**LUZP1 Leucine zipper protein 1, Chlorocebus sabaeus**

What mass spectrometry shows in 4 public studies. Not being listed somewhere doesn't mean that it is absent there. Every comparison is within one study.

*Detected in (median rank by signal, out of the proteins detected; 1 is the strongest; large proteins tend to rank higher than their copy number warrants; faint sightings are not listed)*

COS-7 cells [no. 1200 of 7900 (1 study)]
Vero E6 cells [no. 1300 of 5100 (2 studies, 560 to 2000)]
Vero E6 cells (Chlorocebus sabaeus with Severe acute respiratory syndrome coronavirus 2) [no. 1300 of 4400 (3 studies, 750 to 2000)]